## KLHL40 (kelch like family member 40) in Sus scrofa

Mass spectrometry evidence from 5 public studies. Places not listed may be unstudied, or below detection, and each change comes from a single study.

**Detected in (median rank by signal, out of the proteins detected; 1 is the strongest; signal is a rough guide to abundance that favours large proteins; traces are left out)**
longissimus dorsi muscle — #360 of 5100 (1 study)
skeletal muscle — #320 of 1900 (2 studies, 310 to 330)
vocal fold — #770 of 1600 (1 study)
fermented sausage (Sus scrofa with Lactococcus lactis) — #950 of 1900 (1 study)

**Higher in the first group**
6 months vs 0 months old, large-body Lijiang pigs — longissimus dorsi muscle of large-body Lijiang pigs — 2.2-fold (n=3)
6 months vs 0 months old, small-body Lijiang pigs — longissimus dorsi muscle of small-body Lijiang pigs — 2.6-fold (n=3)